== Proteins in whole unstimulated saliva from normoglycemic human adults (rows 1–255 of 767) ==

Unstimulated whole saliva was collected from healthy adults with normal blood glucose, who served as controls in a study of type 2 diabetes. Saliva from several donors was pooled before analysis. Whole saliva mixes secretions from the major and minor salivary glands with gingival fluid, shed oral epithelial cells, leukocytes and traces of blood.

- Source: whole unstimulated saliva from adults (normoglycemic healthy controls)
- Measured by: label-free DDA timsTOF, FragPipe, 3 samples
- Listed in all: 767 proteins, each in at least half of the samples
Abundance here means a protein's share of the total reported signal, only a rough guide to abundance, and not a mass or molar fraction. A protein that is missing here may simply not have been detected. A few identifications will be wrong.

Gene	Protein name	Amount (%)	Found in
ALB	Albumin	6.6	3/3
CST1	Cystatin-SN	6	3/3
AMY1A	Alpha-amylase 1	5.7	3/3
IGHA1	Immunoglobulin heavy constant alpha 1	4.6	3/3
IGKC	Immunoglobulin kappa constant	4.4	3/3
PRH1	Salivary acidic proline-rich phosphoprotein 1/2	3.4	3/3
IGHG1	Immunoglobulin heavy constant gamma 1	3.1	3/3
IGLC3	Immunoglobulin lambda constant 3	2.3	3/3
LTF	Lactotransferrin	2.1	3/3
HBA1	Hemoglobin subunit alpha	1.9	3/3
PIGR	Polymeric immunoglobulin receptor	1.9	3/3
IGLL5	Immunoglobulin lambda-like polypeptide 5	1.9	3/3
IGHG2	Immunoglobulin heavy constant gamma 2	1.8	3/3
HBB	Hemoglobin subunit beta	1.8	3/3
MYH9	Myosin-9	1.7	3/3
IGHA2	Immunoglobulin heavy constant alpha 2	1.5	3/3
PIP	Prolactin-inducible protein	1.5	3/3
ZG16B	Pancreatic adenocarcinoma up-regulated factor	1.4	3/3
AZGP1	Zinc-alpha-2-glycoprotein	1.3	3/3
LCP1	Plastin-2	1.3	3/3
KRT13	Keratin, type I cytoskeletal 13	1.2	3/3
ACTB	Actin, cytoplasmic 1	1.2	3/3
MUC5B	Mucin-5B	1.1	3/3
CST4	Cystatin-S	1.1	3/3
S100A9	Protein S100-A9	1.1	3/3
TF	Serotransferrin	1	3/3
PFN1	Profilin-1	0.92	3/3
JCHAIN	Immunoglobulin J chain	0.85	3/3
SERPINA1	Alpha-1-antitrypsin	0.83	3/3
DMBT1	Scavenger receptor cysteine-rich domain-containing protein DMBT1	0.8	3/3
LCN2	Neutrophil gelatinase-associated lipocalin	0.76	3/3
KRT6B	Keratin, type II cytoskeletal 6B	0.72	3/3
CSTB	Cystatin-B	0.69	3/3
CA6	Carbonic anhydrase 6	0.67	3/3
HP	Haptoglobin	0.67	3/3
HBD	Hemoglobin subunit delta	0.64	3/3
DEFA1	Neutrophil defensin 1	0.58	3/3
KRT5	Keratin, type II cytoskeletal 5	0.58	3/3
YWHAQ	14-3-3 protein theta	0.53	3/3
H4C1	Histone H4	0.52	3/3
LYZ	Lysozyme C	0.49	3/3
APOA1	Apolipoprotein A-I	0.48	3/3
PRB3	Basic salivary proline-rich protein 3	0.47	3/3
LCN1	Lipocalin-1	0.43	3/3
GSN	Gelsolin	0.42	3/3
ALDOA	Fructose-bisphosphate aldolase A	0.39	3/3
PRTN3	Myeloblastin	0.36	3/3
FLNA	Filamin-A	0.36	3/3
C3	Complement C3	0.36	3/3
LEG1	Protein LEG1 homolog	0.35	2/3
IGHM	Immunoglobulin heavy constant mu	0.35	3/3
KRT4	Keratin, type II cytoskeletal 4	0.33	3/3
KLK1	Kallikrein-1	0.31	3/3
HPX	Hemopexin	0.31	3/3
PGD	6-phosphogluconate dehydrogenase, decarboxylating	0.31	3/3
CST5	Cystatin-D	0.3	3/3
FABP5	Fatty acid-binding protein 5	0.29	3/3
BPIFA2	BPI fold-containing family A member 2	0.28	3/3
FGB	Fibrinogen beta chain	0.28	3/3
MPO	Myeloperoxidase	0.28	3/3
CA1	Carbonic anhydrase 1	0.28	3/3
EVPL	Envoplakin	0.26	2/3
CRISP3	Cysteine-rich secretory protein 3	0.26	3/3
IGHG4	Immunoglobulin heavy constant gamma 4	0.25	3/3
MUC7	Mucin-7	0.24	2/3
H2AC20	Histone H2A type 2-C	0.22	3/3
GAPDH	Glyceraldehyde-3-phosphate dehydrogenase	0.21	3/3
ENO1	Alpha-enolase	0.21	3/3
SPRR3	Small proline-rich protein 3	0.21	3/3
IGKV2-28	Immunoglobulin kappa variable 2-28	0.21	2/3
CST2	Cystatin-SA	0.2	3/3
S100A8	Protein S100-A8	0.2	3/3
HSPA1A	Heat shock 70 kDa protein 1A	0.2	3/3
DSG3	Desmoglein-3	0.19	3/3
TXN	Thioredoxin	0.19	3/3
TPI1	Triosephosphate isomerase	0.18	3/3
KRT2	Keratin, type II cytoskeletal 2 epidermal	0.18	3/3
ACTN4	Alpha-actinin-4	0.18	3/3
KRT1	Keratin, type II cytoskeletal 1	0.17	3/3
GSTP1	Glutathione S-transferase P	0.17	3/3
CAP1	Adenylyl cyclase-associated protein 1	0.17	3/3
TTR	Transthyretin	0.17	3/3
IGHV3-74	Immunoglobulin heavy variable 3-74	0.17	3/3
SERPING1	Plasma protease C1 inhibitor	0.17	3/3
TKT	Transketolase	0.16	3/3
H2BC12	Histone H2B type 1-K	0.16	3/3
PPIA	Peptidyl-prolyl cis-trans isomerase A	0.16	3/3
A2M	Alpha-2-macroglobulin	0.16	3/3
YWHAZ	14-3-3 protein zeta/delta	0.16	3/3
KRT76	Keratin, type II cytoskeletal 2 oral	0.16	2/3
CAT	Catalase	0.16	3/3
IGKV4-1	Immunoglobulin kappa variable 4-1	0.15	3/3
LPO	Lactoperoxidase	0.15	3/3
BPIFB2	BPI fold-containing family B member 2	0.15	3/3
KRT10	Keratin, type I cytoskeletal 10	0.15	3/3
A2ML1	Alpha-2-macroglobulin-like protein 1	0.14	3/3
APOB	Apolipoprotein B-100	0.14	3/3
TCN1	Transcobalamin-1	0.14	3/3
CST3	Cystatin-C	0.14	3/3
FGG	Fibrinogen gamma chain	0.14	3/3
GC	Vitamin D-binding protein	0.14	3/3
SERPINB1	Leukocyte elastase inhibitor	0.13	3/3
IGHV3-30	Immunoglobulin heavy variable 3-30	0.13	3/3
CRNN	Cornulin	0.13	3/3
ALDH3A1	Aldehyde dehydrogenase, dimeric NADP-preferring	0.12	3/3
KRT14	Keratin, type I cytoskeletal 14	0.12	3/3
ANXA1	Annexin A1	0.12	3/3
PGK1	Phosphoglycerate kinase 1	0.11	3/3
HSPA8	Heat shock cognate 71 kDa protein	0.11	3/3
CD5L	CD5 antigen-like	0.11	3/3
IL1RN	Interleukin-1 receptor antagonist protein	0.11	3/3
PKM	Pyruvate kinase PKM	0.11	3/3
ARHGDIB	Rho GDP-dissociation inhibitor 2	0.1	3/3
ACTN1	Alpha-actinin-1	0.099	3/3
ELANE	Neutrophil elastase	0.095	3/3
KRT16	Keratin, type I cytoskeletal 16	0.09	3/3
TGM3	Protein-glutamine gamma-glutamyltransferase E	0.09	3/3
SFN	14-3-3 protein sigma	0.09	3/3
CTSG	Cathepsin G	0.084	3/3
ORM1	Alpha-1-acid glycoprotein 1	0.084	3/3
BPIFB1	BPI fold-containing family B member 1	0.083	3/3
IGHG3	Immunoglobulin heavy constant gamma 3	0.081	3/3
IGKV3-20	Immunoglobulin kappa variable 3-20	0.079	3/3
GPI	Glucose-6-phosphate isomerase	0.078	3/3
SLPI	Antileukoproteinase	0.077	2/3
LGALS3BP	Galectin-3-binding protein	0.076	3/3
SERPINB3	Serpin B3	0.076	3/3
DSP	Desmoplakin	0.076	2/3
MMP9	Matrix metalloproteinase-9	0.075	3/3
H3-7	Histone H3-7	0.073	2/3
IGLV3-10	Immunoglobulin lambda variable 3-10	0.07	2/3
KRT6A	Keratin, type II cytoskeletal 6A	0.069	2/3
PGAM1	Phosphoglycerate mutase 1	0.068	3/3
IGKV3-11	Immunoglobulin kappa variable 3-11	0.066	3/3
DSC2	Desmocollin-2	0.065	3/3
MSN	Moesin	0.064	3/3
IGLV3-9	Immunoglobulin lambda variable 3-9	0.06	3/3
IGLV2-11	Immunoglobulin lambda variable 2-11	0.059	2/3
CP	Ceruloplasmin	0.059	3/3
TALDO1	Transaldolase	0.058	3/3
IGHV5-51	Immunoglobulin heavy variable 5-51	0.058	3/3
PEBP1	Phosphatidylethanolamine-binding protein 1	0.058	3/3
ALDOC	Fructose-bisphosphate aldolase C	0.056	3/3
IGHV3-9	Immunoglobulin heavy variable 3-9	0.055	3/3
S100P	Protein S100-P	0.055	3/3
C4B	Complement C4-B	0.055	3/3
AZU1	Azurocidin	0.054	3/3
VTN	Vitronectin	0.054	3/3
CAMP	Cathelicidin antimicrobial peptide	0.052	2/3
KNG1	Kininogen-1	0.052	3/3
IGHV3-64	Immunoglobulin heavy variable 3-64	0.052	3/3
IGHV1-8	Immunoglobulin heavy variable 1-8	0.051	3/3
IGHV3-72	Immunoglobulin heavy variable 3-72	0.051	2/3
LDHA	L-lactate dehydrogenase A chain	0.051	3/3
CAPZB	F-actin-capping protein subunit beta	0.05	3/3
B2M	Beta-2-microglobulin	0.049	3/3
APEX1	DNA repair nuclease/redox regulator APEX1	0.049	3/3
MDH2	Malate dehydrogenase, mitochondrial	0.049	3/3
FN1	Fibronectin	0.048	3/3
FGA	Fibrinogen alpha chain	0.047	3/3
UBB	Polyubiquitin-B	0.047	3/3
SH3BGRL3	SH3 domain-binding glutamic acid-rich-like protein 3	0.047	2/3
TMSB4X	Thymosin beta-4	0.046	3/3
TPM4	Tropomyosin alpha-4 chain	0.046	3/3
LYPD3	Ly6/PLAUR domain-containing protein 3	0.045	3/3
FCGBP	IgGFc-binding protein	0.045	3/3
CFB	Complement factor B	0.044	3/3
GDI2	Rab GDP dissociation inhibitor beta	0.043	3/3
CFL1	Cofilin-1	0.043	3/3
LTA4H	Leukotriene A-4 hydrolase	0.043	3/3
CLU	Clusterin	0.043	3/3
IGKV3-7	Probable non-functional immunoglobulin kappa variable 3-7	0.042	3/3
SPRR1A	Cornifin-A	0.042	3/3
TIMP1	Metalloproteinase inhibitor 1	0.041	3/3
IGKV2-24	Immunoglobulin kappa variable 2-24	0.04	2/3
CYRIB	CYFIP-related Rac1 interactor B	0.039	3/3
CALML3	Calmodulin-like protein 3	0.039	3/3
IGLV1-51	Immunoglobulin lambda variable 1-51	0.039	2/3
ITGB2	Integrin beta-2	0.039	3/3
BLMH	Bleomycin hydrolase	0.039	3/3
HSPA5	Endoplasmic reticulum chaperone BiP	0.039	3/3
SPTBN1	Spectrin beta chain, non-erythrocytic 1	0.038	3/3
PLG	Plasminogen	0.037	3/3
P4HB	Protein disulfide-isomerase	0.037	3/3
WFDC2	WAP four-disulfide core domain protein 2	0.037	3/3
CORO1A	Coronin-1A	0.037	3/3
PSME1	Proteasome activator complex subunit 1	0.036	3/3
HSPB1	Heat shock protein beta-1	0.035	3/3
MNDA	Myeloid cell nuclear differentiation antigen	0.035	3/3
A1BG	Alpha-1B-glycoprotein	0.035	3/3
GGCT	Gamma-glutamylcyclotransferase	0.034	3/3
CAPG	Macrophage-capping protein	0.032	3/3
SERPINC1	Antithrombin-III	0.032	2/3
IGKV1-5	Immunoglobulin kappa variable 1-5	0.032	2/3
S100A11	Protein S100-A11	0.031	2/3
ARHGDIA	Rho GDP-dissociation inhibitor 1	0.031	3/3
YWHAB	14-3-3 protein beta/alpha	0.031	2/3
BASP1	Brain acid soluble protein 1	0.031	3/3
NUCB2	Nucleobindin-2	0.031	3/3
SOD1	Superoxide dismutase [Cu-Zn]	0.03	2/3
KRT31	Keratin, type I cuticular Ha1	0.03	2/3
ACTG1	Actin, cytoplasmic 2	0.03	3/3
NCF1	Neutrophil cytosol factor 1	0.03	3/3
ORM2	Alpha-1-acid glycoprotein 2	0.03	3/3
CTSD	Cathepsin D	0.029	3/3
APOH	Beta-2-glycoprotein 1	0.029	3/3
OLFM4	Olfactomedin-4	0.028	3/3
ITIH4	Inter-alpha-trypsin inhibitor heavy chain H4	0.027	3/3
AHSG	Alpha-2-HS-glycoprotein	0.027	3/3
PGLYRP1	Peptidoglycan recognition protein 1	0.027	3/3
PPIB	Peptidyl-prolyl cis-trans isomerase B	0.026	2/3
VIM	Vimentin	0.025	3/3
ANXA3	Annexin A3	0.025	3/3
CFH	Complement factor H	0.025	3/3
DSG1	Desmoglein-1	0.025	3/3
IGLV7-46	Immunoglobulin lambda variable 7-46	0.025	2/3
PRDX1	Peroxiredoxin-1	0.025	3/3
SPRR2D	Small proline-rich protein 2D	0.024	2/3
IGLV3-19	Immunoglobulin lambda variable 3-19	0.024	2/3
PRDX2	Peroxiredoxin-2	0.024	3/3
IGLV1-47	Immunoglobulin lambda variable 1-47	0.024	2/3
BLVRB	Flavin reductase (NADPH)	0.024	3/3
CDA	Cytidine deaminase	0.024	3/3
PRDX6	Peroxiredoxin-6	0.023	3/3
WDR1	WD repeat-containing protein 1	0.023	3/3
RBP4	Retinol-binding protein 4	0.023	3/3
ITIH2	Inter-alpha-trypsin inhibitor heavy chain H2	0.023	3/3
CALM1	Calmodulin-1	0.023	3/3
ANXA2	Annexin A2	0.022	3/3
MYL6	Myosin light polypeptide 6	0.022	3/3
CALR	Calreticulin	0.022	3/3
HSP90AA1	Heat shock protein HSP 90-alpha	0.022	3/3
YWHAE	14-3-3 protein epsilon	0.022	3/3
IGHV3-64D	Immunoglobulin heavy variable 3-64D	0.022	2/3
IQGAP1	Ras GTPase-activating-like protein IQGAP1	0.022	3/3
H1-5	Histone H1.5	0.022	2/3
VCL	Vinculin	0.022	3/3
CRABP2	Cellular retinoic acid-binding protein 2	0.021	3/3
IGHV1-18	Immunoglobulin heavy variable 1-18	0.021	3/3
BPI	Bactericidal permeability-increasing protein	0.021	3/3
IGHV4-4	Immunoglobulin heavy variable 4-4	0.021	3/3
AIF1	Allograft inflammatory factor 1	0.021	2/3
CAPZA1	F-actin-capping protein subunit alpha-1	0.021	3/3
PYGL	Glycogen phosphorylase, liver form	0.021	3/3
NME2	Nucleoside diphosphate kinase B	0.021	3/3
TPM3	Tropomyosin alpha-3 chain	0.021	2/3
RAP1A	Ras-related protein Rap-1A	0.021	3/3
ACTR3	Actin-related protein 3	0.021	3/3
AMBP	Protein AMBP	0.021	3/3
EEF1A1	Elongation factor 1-alpha 1	0.021	3/3
G6PD	Glucose-6-phosphate 1-dehydrogenase	0.02	3/3
PLTP	Phospholipid transfer protein	0.02	3/3
MMP8	Neutrophil collagenase	0.02	3/3
PNP	Purine nucleoside phosphorylase	0.02	3/3
SERPINA3	Alpha-1-antichymotrypsin	0.019	3/3

Gland secretory products such as cystatins, alpha-amylase, proline-rich proteins and secretory IgA with its polymeric immunoglobulin receptor and J chain rank near the top. Albumin, hemoglobin chains and neutrophil proteins such as defensin 1, lipocalin-2, myeloblastin and S100-A9 show that serum, blood and leukocytes contribute to whole saliva.